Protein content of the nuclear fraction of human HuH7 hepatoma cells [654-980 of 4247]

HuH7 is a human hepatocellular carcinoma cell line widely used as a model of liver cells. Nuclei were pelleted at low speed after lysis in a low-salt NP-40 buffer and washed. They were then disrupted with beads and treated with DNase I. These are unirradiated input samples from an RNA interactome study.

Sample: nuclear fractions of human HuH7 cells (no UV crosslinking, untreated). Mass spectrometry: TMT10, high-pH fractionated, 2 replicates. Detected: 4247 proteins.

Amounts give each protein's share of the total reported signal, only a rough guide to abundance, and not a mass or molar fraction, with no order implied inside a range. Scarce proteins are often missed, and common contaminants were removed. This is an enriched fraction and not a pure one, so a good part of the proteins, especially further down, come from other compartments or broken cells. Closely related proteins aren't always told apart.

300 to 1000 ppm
ATP-binding cassette sub-family F member 2 (ABCF2); Actin-related protein 2 (ACTR2): annotated in: cytoplasm and cytoskeleton; Alpha-adducin (ADD1): annotated in: cytoplasm and cytoskeleton; Gamma-adducin (ADD3): annotated in: cytoplasm and cytoskeleton; Mitochondrial inner membrane m-AAA protease component AFG3L2 (AFG3L2): annotated in: mitochondrion; A-kinase anchor protein 8 (AKAP8): annotated in: nucleus and nucleolus; Delta-1-pyrroline-5-carboxylate synthase (ALDH18A1): annotated in: mitochondrion; Ankyrin-2 (ANK2); AT-rich interactive domain-containing protein 1B (ARID1B): annotated in: nucleus; Actin-related protein 2/3 complex subunit 2 (ARPC2): annotated in: cytoplasm and cytoskeleton; Activating signal cointegrator 1 complex subunit 3 (ASCC3): annotated in: nucleus and cytoplasm; ATPase family AAA domain-containing protein 3A (ATAD3A): annotated in: mitochondrion; Serine-protein kinase ATM (ATM): annotated in: nucleus and cytoplasmic vesicle; Breast cancer type 1 susceptibility protein (BRCA1): annotated in: nucleus and chromosome; Bromodomain-containing protein 7 (BRD7): annotated in: nucleus and chromosome; Bromodomain-containing protein 8 (BRD8); Ribosome biogenesis protein BRX1 homolog (BRIX1): annotated in: nucleus and nucleolus.
Cullin-associated NEDD8-dissociated protein 1 (CAND1): annotated in: cytoplasm and nucleus; CASP8-associated protein 2 (CASP8AP2): annotated in: cytoplasm and nucleus; G2/mitotic-specific cyclin-B1 (CCNB1): annotated in: cytoplasm and nucleus; T-complex protein 1 subunit zeta (CCT6A): annotated in: cytoplasm; Cell division cycle protein 27 homolog (CDC27): annotated in: nucleus and cytoplasm; CDKN2A-interacting protein (CDKN2AIP): annotated in: nucleus and nucleoplasm; Centromere protein C (CENPC): annotated in: nucleus and chromosome; Centromere protein V (CENPV): annotated in: chromosome and centromere; Cingulin-like protein 1 (CGNL1): annotated in: cell junction and tight junction; Cap-specific mRNA (nucleoside-2'-O-)-methyltransferase 1 (CMTR1): annotated in: nucleus; CCR4-NOT transcription complex subunit 1 (CNOT1): annotated in: cytoplasm and p-body; Coronin-1B (CORO1B): annotated in: cytoplasm and cytoskeleton; Cleavage and polyadenylation specificity factor subunit 3 (CPSF3): annotated in: nucleus; Cleavage stimulation factor subunit 1 (CSTF1): annotated in: nucleus; Disheveled-associated activator of morphogenesis 1 (DAAM1): annotated in: cytoplasm and cytoskeleton; Probable ATP-dependent RNA helicase DDX56 (DDX56): annotated in: nucleus and nucleolus; ATP-dependent RNA helicase DHX29 (DHX29): annotated in: cytoplasm.
ATP-dependent DNA/RNA helicase DHX36 (DHX36): annotated in: nucleus and cytoplasm; Disco-interacting protein 2 homolog B (DIP2B): annotated in: cell projection and dendrite; Dipeptidyl peptidase 4 (DPP4): annotated in: secreted and cell membrane; Eukaryotic translation initiation factor 4B (EIF4B); Protein enabled homolog (ENAH); Ephrin type-A receptor 2 (EPHA2): annotated in: cell membrane and cell projection; Erbin (ERBIN): annotated in: cell junction and hemidesmosome; Flap endonuclease 1 (FEN1): annotated in: nucleus and nucleolus; Filamin-C (FLNC): annotated in: cytoplasm and membrane; Formin-binding protein 4 (FNBP4); Extracellular matrix organizing protein FRAS1 (FRAS1): annotated in: cell membrane; 40S small subunit processome assembly factor 1 (FSAF1): annotated in: chromosome and nucleus; Neutral alpha-glucosidase AB (GANAB); Stalled ribosome sensor GCN1 (GCN1): annotated in: cytoplasm; Guanine nucleotide-binding protein-like 3-like protein (GNL3L): annotated in: nucleus and nucleolus; General transcription factor IIH subunit 1 (GTF2H1); General transcription factor 3C polypeptide 4 (GTF3C4): annotated in: nucleus.
HBS1-like protein (HBS1L): annotated in: cytoplasm; Histone deacetylase 1 (HDAC1): annotated in: nucleus; Hepatoma-derived growth factor-related protein 2 (HDGFL2): annotated in: nucleus and cytoplasm; High mobility group protein HMG-I/HMG-Y (HMGA1): annotated in: nucleus and chromosome; Heterogeneous nuclear ribonucleoprotein H2 (HNRNPH2): annotated in: nucleus and nucleoplasm; Heat shock 70 kDa protein 1B (HSPA1B); Heat shock 70 kDa protein 4 (HSPA4): annotated in: cytoplasm; Integrator complex subunit 13 (INTS13): annotated in: nucleus and cytoplasm; Integrator complex subunit 4 (INTS4): annotated in: nucleus and cytoplasm; Integrator complex subunit 6 (INTS6): annotated in: nucleus and chromosome; Inositol 1,4,5-trisphosphate-gated calcium channel ITPR2 (ITPR2): annotated in: endoplasmic reticulum and cytoplasmic vesicle; Junctional cadherin 5-associated protein (JCAD): annotated in: cell junction and adherens junction; Lysine-specific demethylase 6A (KDM6A); Far upstream element-binding protein 2 (KHSRP): annotated in: nucleus and cytoplasm; Kinesin-like protein KIF22 (KIF22): annotated in: nucleus and cytoplasm; Kinesin-like protein KIFC1 (KIFC1): annotated in: nucleus and cytoplasm; DNA/RNA-binding protein KIN17 (KIN): annotated in: nucleus and cytoplasm.
Importin subunit alpha-1 (KPNA2): annotated in: cytoplasm and nucleus; Laminin subunit beta-1 (LAMB1); La-related protein 7 (LARP7): annotated in: nucleus and nucleoplasm; Protein LLP homolog (LLPH): annotated in: nucleus and nucleolus; Putative RNA-binding protein Luc7-like 2 (LUC7L2): annotated in: nucleus and nucleoplasm; Microtubule-associated protein 1B (MAP1B): annotated in: cytoplasm and cytoskeleton; Mediator of RNA polymerase II transcription subunit 12 (MED12): annotated in: nucleus; Mediator of RNA polymerase II transcription subunit 4 (MED4): annotated in: nucleus; Menin (MEN1): annotated in: nucleus; MORC family CW-type zinc finger protein 3 (MORC3): annotated in: nucleus and nucleoplasm; Multiple PDZ domain protein (MPDZ): annotated in: cell membrane and apical cell membrane; DNA mismatch repair protein Msh2 (MSH2): annotated in: nucleus and chromosome; DNA mismatch repair protein Msh6 (MSH6): annotated in: nucleus and chromosome; MTHFD1L protein (MTHFD1L); N-alpha-acetyltransferase 15, NatA auxiliary subunit (NAA15); Asparagine--tRNA ligase, cytoplasmic (NARS); Condensin-2 complex subunit G2 (NCAPG2): annotated in: nucleus.
Nuclear cap-binding protein subunit 1 (NCBP1): annotated in: nucleus and cytoplasm; Nuclear receptor corepressor 1 (NCOR1); MKI67 FHA domain-interacting nucleolar phosphoprotein (NIFK): annotated in: nucleus and nucleolus; Ribosome biogenesis protein NOP53 (NOP53): annotated in: nucleus and nucleolus; Nucleoporin p54 (NUP54): annotated in: nucleus and nuclear pore complex; Nuclear valosin-containing protein-like (NVL): annotated in: nucleus and nucleoplasm; Protein disulfide-isomerase (P4HB); Polyadenylate-binding protein 4 (PABPC4): annotated in: cytoplasm; PAX3- and PAX7-binding protein 1 (PAXBP1): annotated in: nucleus; PDZ and LIM domain protein 7 (PDLIM7): annotated in: cytoplasm and cytoskeleton; Proline-, glutamic acid- and leucine-rich protein 1 (PELP1): annotated in: nucleus and nucleolus; Prohibitin-2 (PHB2): annotated in: mitochondrion and cytoplasm; PHD finger protein 20-like protein 1 (PHF20L1); Plakophilin-4 (PKP4); Phospholipase D1 (PLD1): annotated in: cytoplasm and perinuclear region; DNA polymerase (POLA1); Periphilin-1 (PPHLN1).
Periodic tryptophan protein 1 homolog (PWP1): annotated in: nucleus and nucleolus; Ras-related protein Rab-35 (RAB35): annotated in: cell membrane and membrane; Small ribosomal subunit protein RACK1 (RACK1): annotated in: cell membrane and cytoplasm; E3 ubiquitin-protein ligase RAD18 (RAD18): annotated in: nucleus and cytoplasm; Histone-binding protein RBBP4 (RBBP4): annotated in: nucleus and chromosome; Retinoblastoma-binding protein 5 (RBBP5): annotated in: nucleus; Histone-binding protein RBBP7 (RBBP7): annotated in: nucleus; Putative RNA-binding protein 15B (RBM15B): annotated in: nucleus and nucleoplasm; Splicing factor 45 (RBM17): annotated in: nucleus; RNA-binding protein 3 (RBM3): annotated in: nucleus and cytoplasm; Replication factor C subunit 2 (RFC2): annotated in: nucleus; Replication factor C subunit 4 (RFC4): annotated in: nucleus; Replication factor C subunit 5 (RFC5): annotated in: nucleus; Replication protein A 70 kDa DNA-binding subunit (RPA1): annotated in: nucleus and pml body; Ribosome production factor 2 homolog (RPF2): annotated in: nucleus and nucleolus; Large ribosomal subunit protein uL1 (RPL10A): annotated in: cytoplasm; Large ribosomal subunit protein eL13 (RPL13): annotated in: cytoplasm.
60S ribosomal protein L17 (RPL17); Large ribosomal subunit protein eL27 (RPL27): annotated in: cytoplasm and cytosol; Large ribosomal subunit protein uL15 (RPL27A): annotated in: cytoplasm; Large ribosomal subunit protein uL29 (RPL35): annotated in: cytoplasm; Large ribosomal subunit protein eL33 (RPL35A): annotated in: cytoplasm; Large ribosomal subunit protein eL36 (RPL36): annotated in: cytoplasm and cytosol; Large ribosomal subunit protein uL2 (RPL8): annotated in: cytoplasm; Small ribosomal subunit protein uS9 (RPS16): annotated in: cytoplasm and nucleus; 40S ribosomal protein S24 (RPS24); Ubiquitin-ribosomal protein eS31 fusion protein (RPS27A): annotated in: cytoplasm and nucleus; 40S ribosomal protein S9 (RPS9); Ribosomal RNA-processing protein 8 (RRP8): annotated in: nucleus and nucleolus; Sorting and assembly machinery component 50 homolog (SAMM50): annotated in: mitochondrion and cytoplasm; Histone deacetylase complex subunit SAP18 (SAP18): annotated in: nucleus and cytoplasm; Shugoshin 2 (SGO2): annotated in: nucleus and chromosome; SH3 and multiple ankyrin repeat domains protein 2 (SHANK2); Signal-induced proliferation-associated 1-like protein 3 (SIPA1L3): annotated in: apical cell membrane.
Synaptosomal-associated protein 23 (SNAP23): annotated in: cell membrane and synapse; Serine/arginine-rich splicing factor 10 (SRSF10): annotated in: nucleus and cytoplasm; Serine/arginine-rich splicing factor 4 (SRSF4): annotated in: nucleus; Lupus La protein (SSB): annotated in: nucleus; Stomatin (STOM): annotated in: cell membrane and cytoplasm; Serine-threonine kinase receptor-associated protein (STRAP): annotated in: cytoplasm and nucleus; SURP and G-patch domain-containing protein 1 (SUGP1): annotated in: nucleus; Transcription factor 20 (TCF20): annotated in: nucleus; Telomeric repeat-binding factor 2 (TERF2): annotated in: nucleus and chromosome; THO complex subunit 3 (THOC3): annotated in: nucleus; THO complex subunit 5 (THOC5): annotated in: nucleus and cytoplasm; Transmembrane protein 214 (TMEM214): annotated in: endoplasmic reticulum; Transmembrane protein 43 (TMEM43): annotated in: endoplasmic reticulum and nucleus; Trinucleotide repeat-containing gene 18 protein (TNRC18); Transformer-2 protein homolog alpha (TRA2A): annotated in: nucleus; Ubinuclein-1 (UBN1): annotated in: nucleus and nucleoplasm; BRCA1-A complex subunit RAP80 (UIMC1): annotated in: nucleus.
Regulator of nonsense transcripts 1 (UPF1): annotated in: cytoplasm and p-body; Ubiquitin carboxyl-terminal hydrolase 39 (USP39): annotated in: nucleus; Something about silencing protein 10 (UTP3): annotated in: nucleus and nucleolus; Transitional endoplasmic reticulum ATPase (VCP): annotated in: cytoplasm and cytosol; WD repeat-containing protein 46 (WDR46): annotated in: nucleus and nucleolus; WD repeat-containing protein 48 (WDR48): annotated in: nucleus and cytoplasm; WD repeat-containing protein 5 (WDR5): annotated in: nucleus; DNA repair protein XRCC1 (XRCC1); Transcriptional repressor protein YY1 (YY1): annotated in: nucleus; Zinc finger and BTB domain-containing protein 10 (ZBTB10): annotated in: nucleus; Zinc finger CCCH domain-containing protein 4 (ZC3H4); Zinc finger X-chromosomal protein (ZFX): annotated in: nucleus; Zinc finger MYND domain-containing protein 11 (ZMYND11): annotated in: nucleus and chromosome; Zinc finger protein 148 (ZNF148): annotated in: nucleus; Zinc finger protein 281 (ZNF281): annotated in: nucleus; Zinc finger protein 318 (ZNF318): annotated in: nucleus; E3 SUMO-protein ligase ZNF451 (ZNF451).
Zinc finger protein 800 (ZNF800): annotated in: nucleus.

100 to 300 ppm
Protein AATF (AATF): annotated in: nucleus and nucleolus; Alpha-actinin-1 (ACTN1): annotated in: cytoplasm and cytoskeleton; Adhesion G-protein coupled receptor G6 (ADGRG6): annotated in: cell membrane; AF4/FMR2 family member 1 (AFF1): annotated in: nucleus; Anaphase-promoting complex subunit 1 (ANAPC1); Anaphase-promoting complex subunit 7 (ANAPC7): annotated in: cytoplasm and cytoskeleton; Ankyrin repeat domain-containing protein 11 (ANKRD11): annotated in: nucleus; Rho guanine nucleotide exchange factor 2 (ARHGEF2): annotated in: cytoplasm and cytoskeleton; AT-rich interactive domain-containing protein 3A (ARID3A): annotated in: nucleus and cytoplasm; AT-rich interactive domain-containing protein 4B (ARID4B): annotated in: nucleus and cytoplasm; Aspartyl/asparaginyl beta-hydroxylase (ASPH): annotated in: endoplasmic reticulum and sarcoplasmic reticulum membrane; Putative Polycomb group protein ASXL2 (ASXL2); Serine/threonine-protein kinase ATR (ATR): annotated in: nucleus and chromosome.
BEN domain-containing protein 3 (BEND3): annotated in: nucleus and nucleolus; Breast cancer type 2 susceptibility protein (BRCA2): annotated in: nucleus and cytoplasm; Bromodomain-containing protein 1 (BRD1): annotated in: nucleus and chromosome; Uncharacterized protein C11orf98 (C11orf98); Caprin-1 (CAPRIN1): annotated in: cytoplasm and cytoplasmic ribonucleoprotein granule; Peripheral plasma membrane protein CASK (CASK): annotated in: nucleus and cytoplasm; Chromobox protein homolog 3 (CBX3): annotated in: nucleus; Cadherin-2 (CDH2): annotated in: cell membrane and sarcolemma; Cell division cycle 2, G1 to S and G2 to M, isoform CRA_a (CDK1); Chromatin remodeling regulator CECR2 (CECR2): annotated in: nucleus; CUG triplet repeat, RNA binding protein 1, isoform CRA_c (CELF1); Cell surface hyaluronidase CEMIP2 (CEMIP2): annotated in: cell membrane; Chromodomain-helicase-DNA-binding protein 6 (CHD6): annotated in: nucleus and nucleoplasm.
Cytoskeleton-associated protein 2 (CKAP2): annotated in: cytoplasm and cytoskeleton; Beta-catenin-like protein 1 (CTNNBL1); Cullin 4B, isoform CRA_e (CUL4B); Pre-mRNA-splicing factor CWC25 homolog (CWC25): annotated in: nucleus; Aspartate--tRNA ligase, cytoplasmic (DARS1): annotated in: cytoplasm and cytosol; Dolichyl-diphosphooligosaccharide--protein glycosyltransferase 48 kDa subunit (DDOST); Probable ATP-dependent RNA helicase DDX31 (DDX31); ATP-dependent RNA helicase DDX55 (DDX55); Dimethyladenosine transferase (DIMT1): annotated in: nucleus and nucleoplasm; Disks large-associated protein 5 (DLGAP5): annotated in: nucleus and cytoplasm; DNA methyltransferase 1-associated protein 1 (DMAP1): annotated in: nucleus and cytoplasm; Enhancer of mRNA-decapping protein 4 (EDC4): annotated in: cytoplasm and p-body; Eukaryotic translation initiation factor 3 subunit B (EIF3B): annotated in: cytoplasm and stress granule.
Eukaryotic translation initiation factor 3 subunit L (EIF3L): annotated in: cytoplasm; General transcription and DNA repair factor IIH helicase/translocase subunit XPB (ERCC3): annotated in: nucleus; Erlin-1 (ERLIN1); Erlin-2 (ERLIN2); N-acetyltransferase ESCO1 (ESCO1): annotated in: nucleus and chromosome; Exosome complex component CSL4 (EXOSC1): annotated in: nucleus and nucleolus; Exosome complex component RRP43 (EXOSC8): annotated in: cytoplasm and nucleus; Fanconi anemia group I protein (FANCI): annotated in: nucleus and cytoplasm; FERM, RhoGEF and pleckstrin domain-containing protein 1 (FARP1); Fibronectin type III domain-containing protein 3B (FNDC3B): annotated in: membrane; Fascin (FSCN1): annotated in: cytoplasm and cytosol; Far upstream element-binding protein 1 (FUBP1): annotated in: nucleus; G2/M phase-specific E3 ubiquitin-protein ligase (G2E3).
Ras GTPase-activating protein-binding protein 2 (G3BP2): annotated in: cytoplasm and stress granule; Polypeptide N-acetylgalactosaminyltransferase 2 (GALNT2): annotated in: Golgi and secreted; Gem-associated protein 5 (GEMIN5): annotated in: nucleus and nucleoplasm; GRB10-interacting GYF protein 2 (GIGYF2); mRNA export factor GLE1 (GLE1): annotated in: nucleus and cytoplasm; Golgin subfamily A member 7 (GOLGA7): annotated in: Golgi; General transcription factor 3C polypeptide 3 (GTF3C3): annotated in: nucleus; Trifunctional enzyme subunit beta, mitochondrial (HADHB): annotated in: mitochondrion and endoplasmic reticulum; Huntingtin-interacting protein 1-related protein (HIP1R): annotated in: cytoplasm and perinuclear region; Non-histone chromosomal protein HMG-14 (HMGN1): annotated in: nucleus and cytoplasm; Heterogeneous nuclear ribonucleoprotein L-like (HNRNPLL); Heat shock protein HSP 90-beta (HSP90AB1): annotated in: cytoplasm and melanosome; Basement membrane-specific heparan sulfate proteoglycan core protein (HSPG2): annotated in: secreted and extracellular space.
Integrator complex subunit 11 (INTS11): annotated in: nucleus and cytoplasm; Integrator complex subunit 8 (INTS8): annotated in: nucleus and chromosome; Probable JmjC domain-containing histone demethylation protein 2C (JMJD1C): annotated in: nucleus; Uncharacterized protein KIAA1671 (KIAA1671); Kinase D-interacting substrate of 220 kDa (KIDINS220): annotated in: membrane and late endosome; Kinesin-like protein KIF20A (KIF20A): annotated in: Golgi and cytoplasm; KRR1 small subunit processome component homolog (KRR1): annotated in: nucleus and nucleolus; Ladinin-1 (LAD1); Ribosomal biogenesis protein LAS1L (LAS1L): annotated in: nucleus and nucleolus; RNA polymerase-associated protein LEO1 (LEO1): annotated in: nucleus; Protein lin-28 homolog B (LIN28B): annotated in: nucleus and nucleolus; Lon protease homolog, mitochondrial (LONP1); Mitotic spindle assembly checkpoint protein MAD1 (MAD1L1): annotated in: nucleus and chromosome.
Protein MAK16 homolog (MAK16): annotated in: nucleus and nucleolus; Mediator of RNA polymerase II transcription subunit 14 (MED14): annotated in: nucleus; Mediator of RNA polymerase II transcription subunit 17 (MED17): annotated in: nucleus; DNA mismatch repair protein Msh3 (MSH3); Metastasis-associated protein MTA1 (MTA1): annotated in: nucleus and cytoplasm; Myosin light polypeptide 6 (MYL6); Condensin complex subunit 1 (NCAPD2): annotated in: nucleus and cytoplasm; Condensin complex subunit 3 (NCAPG): annotated in: nucleus and cytoplasm; Protein NME1-NME2 (NME1-NME2); Nucleolar protein 16 (NOP16): annotated in: nucleus and nucleolus; Protein NPAT (NPAT): annotated in: nucleus and cajal body; Nucleoporin Nup37 (NUP37): annotated in: chromosome and centromere; Nuclear pore complex protein Nup85 (NUP85): annotated in: nucleus and nuclear pore complex.
Occludin (OCLN); Origin recognition complex subunit 5 (ORC5): annotated in: nucleus and chromosome; Protein pelota homolog (PELO): annotated in: cytoplasm; PHD and RING finger domain-containing protein 1 (PHRF1); Phosphatidylinositol-binding clathrin assembly protein (PICALM); Phosphatidylinositol 4-phosphate 3-kinase C2 domain-containing subunit alpha (PIK3C2A): annotated in: cell membrane and cytoplasmic vesicle; Pyruvate kinase PKM (PKM): annotated in: cytoplasm and nucleus; Pleckstrin homology domain-containing family A member 5 (PLEKHA5): annotated in: cytoplasm; Polymerase delta-interacting protein 3 (POLDIP3): annotated in: nucleus and cytoplasm; DNA polymerase (POLE); DNA-directed RNA polymerase I subunit RPA49 (POLR1E): annotated in: nucleus and nucleolus; RING-type E3 ubiquitin-protein ligase PPIL2 (PPIL2): annotated in: nucleus; Neurabin-2 (PPP1R9B): annotated in: cytoplasm and cytoskeleton.
Peptidylprolyl isomerase domain and WD repeat-containing protein 1 (PPWD1): annotated in: nucleus; Polyglutamine-binding protein 1 (PQBP1): annotated in: nucleus and cytoplasmic granule; Protein arginine N-methyltransferase 1 (PRMT1): annotated in: nucleus and nucleoplasm; U4/U6 small nuclear ribonucleoprotein Prp31 (PRPF31); RNA-binding protein 5 (RBM5): annotated in: nucleus; Recombining binding protein suppressor of hairless (RBPJ): annotated in: nucleus and cytoplasm; mRNA cap guanine-N(7) methyltransferase (RNMT): annotated in: nucleus; Large ribosomal subunit protein uL11 (RPL12): annotated in: cytoplasm; Large ribosomal subunit protein eL28 (RPL28): annotated in: cytoplasm; Large ribosomal subunit protein eL30 (RPL30): annotated in: cytoplasm; Small ribosomal subunit protein uS17 (RPS11): annotated in: cytoplasm and nucleus; Ribosome maturation protein SBDS (SBDS); Sex comb on midleg-like protein 2 (SCML2): annotated in: nucleus.
Sentrin-specific protease 1 (SENP1): annotated in: nucleus and cytoplasm; Serine hydroxymethyltransferase, mitochondrial (SHMT2): annotated in: mitochondrion and cytoplasm; Solute carrier family 25 member 3 (SLC25A3): annotated in: mitochondrion; SWI/SNF-related matrix-associated actin-dependent regulator of chromatin subfamily A member 2 (SMARCA2): annotated in: nucleus; SWI/SNF-related matrix-associated actin-dependent regulator of chromatin subfamily D member 1 (SMARCD1): annotated in: nucleus; SMARCD2 protein (SMARCD2); SWI/SNF-related matrix-associated actin-dependent regulator of chromatin subfamily E member 1 (SMARCE1); Small nuclear ribonucleoprotein Sm D2 (SNRPD2); Cytospin-B (SPECC1): annotated in: nucleus and membrane; Splicing regulatory glutamine/lysine-rich protein 1 (SREK1): annotated in: nucleus; Small ubiquitin-related modifier 1 (SUMO1); Histone-lysine N-methyltransferase SUV39H1 (SUV39H1): annotated in: nucleus and nucleoplasm; Polycomb protein SUZ12 (SUZ12): annotated in: nucleus.
Transcription initiation factor TFIID subunit 1 (TAF1): annotated in: nucleus; Transcription initiation factor TFIID subunit 2 (TAF2): annotated in: nucleus; Transcription initiation factor TFIID subunit 5 (TAF5): annotated in: nucleus; Very-long-chain enoyl-CoA reductase (TECR): annotated in: endoplasmic reticulum; Transcription factor A, mitochondrial (TFAM): annotated in: mitochondrion; Translation machinery-associated protein 16 (TMA16); 182 kDa tankyrase-1-binding protein (TNKS1BP1): annotated in: nucleus and cytoplasm; Mitochondrial import receptor subunit TOM70 (TOMM70): annotated in: mitochondrion; Torsin-1A-interacting protein 1 (TOR1AIP1): annotated in: nucleus; Tropomyosin alpha-3 chain (TPM3); Pre-rRNA-processing protein TSR1 homolog (TSR1): annotated in: nucleus and nucleolus; Alpha-taxilin (TXLNA); Ubiquitin-associated protein 2-like (UBAP2L): annotated in: nucleus and chromosome.
E3 UFM1-protein ligase 1 (UFL1): annotated in: endoplasmic reticulum and cytoplasm; Ubiquitin carboxyl-terminal hydrolase 48 (USP48): annotated in: cytoplasm and nucleus; WD repeat-containing protein 18 (WDR18); WD repeat-containing protein 74 (WDR74): annotated in: nucleus and nucleolus; Protein Wiz (WIZ); Zinc finger CCCH-type antiviral protein 1 (ZC3HAV1); Zinc finger homeobox protein 3 (ZFHX3): annotated in: nucleus and cytoplasm; Zinc fingers and homeoboxes protein 2 (ZHX2): annotated in: nucleus; Zinc finger protein 106 (ZNF106); Zinc finger protein 217 (ZNF217): annotated in: nucleus; Zinc finger protein 384 (ZNF384): annotated in: nucleus; Zinc finger protein 512 (ZNF512); Zinc finger protein 516 (ZNF516): annotated in: nucleus.